gpmA – 2,3-bisphosphoglycerate-dependent phosphoglycerate mutase, Citrobacter rodentium

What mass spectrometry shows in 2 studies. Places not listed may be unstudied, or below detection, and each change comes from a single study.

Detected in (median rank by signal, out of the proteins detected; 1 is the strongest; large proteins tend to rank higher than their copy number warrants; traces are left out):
- colon epithelium (Mus musculus with Citrobacter rodentium) — no. 3400 of 6300 (1 study)

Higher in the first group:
- wild-type C. rodentium-attached cells (6 dpi) vs uninfected [EpCAM+ colonic epithelial cells sorted from distal colon of C57BL/6 mice]: 17× (n=3)
- CRM12 C. rodentium-attached cells (6 dpi) vs uninfected [EpCAM+ colonic epithelial cells sorted from distal colon of C57BL/6 mice]: 4.6× (n=3)
- C. rodentium-attached vs non-attached cells, wild-type infection at 6 dpi [EpCAM+ colonic epithelial cells sorted from distal colon of C57BL/6 mice]: 11× (n=3)
- C. rodentium-attached vs non-attached cells, CRM12 infection at 6 dpi [EpCAM+ colonic epithelial cells sorted from distal colon of C57BL/6 mice]: 3.8× (n=3)